# Clostridioides difficile CD630_25130, Translation inhibitor endoribonuclease

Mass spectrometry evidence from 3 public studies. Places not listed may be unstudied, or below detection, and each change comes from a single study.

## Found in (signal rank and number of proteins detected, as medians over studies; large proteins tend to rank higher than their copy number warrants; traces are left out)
  cultured cells; #68 of 1600 (3 studies, 12 to 82)
  cultured cells (Clostridioides difficile with Agathobacter rectalis); #440 of 1700 (1 study)

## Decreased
  co-culture with Agathobacter rectalis vs mono-culture — Clostridioides difficile 630 grown anaerobically in mGAM medium — 7.3-fold (n=4)